# Rattus norvegicus Samd14 Sterile alpha motif domain-containing protein 14

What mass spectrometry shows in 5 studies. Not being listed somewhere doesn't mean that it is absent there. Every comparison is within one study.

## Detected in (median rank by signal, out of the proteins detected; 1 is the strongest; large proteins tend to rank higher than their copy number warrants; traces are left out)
cerebellum molecular layer: rank 2400 of 5100 (1 study)
spinal cord: rank 3200 of 7100 (1 study)
cardiomyocytes: rank 2600 of 4000 (1 study)
hippocampus: rank 4700 of 8500 (2 studies, 4400 to 5100)